Small ribosomal subunit protein uS9 (RPS16), Gallus gallus [R4GGJ0]

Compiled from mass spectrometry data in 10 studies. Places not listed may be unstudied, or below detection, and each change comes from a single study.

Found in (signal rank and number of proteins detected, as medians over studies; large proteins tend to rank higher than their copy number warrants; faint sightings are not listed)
chondrogenic micromass culture  rank 41 of 5900 (1 study)
midbrain  rank 51 of 5800 (1 study)
skeletal muscle  rank 69 of 1000 (1 study)
brain  rank 180 of 6300 (1 study)
DT40 cells  rank 220 of 5100 (2 studies, 99 to 330)
liver  rank 210 of 3300 (2 studies, 150 to 270)
bursa of Fabricius (Gallus gallus with Reticuloendotheliosis virus)  rank 330 of 5600 (1 study)
embryonic fibroblasts  rank 540 of 2300 (1 study)
breast muscle  rank 740 of 1300 (1 study)

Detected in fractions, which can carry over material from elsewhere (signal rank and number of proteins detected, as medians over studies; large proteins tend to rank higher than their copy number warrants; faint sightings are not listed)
DT40 cells, chromatin  rank 50 of 4200 (1 study)

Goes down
day 6 vs day 1 of chondrogenic culture — chondrogenic micromass cultures from chicken embryonic limb bud chondroprogenitor cells — 1.7× (n=3)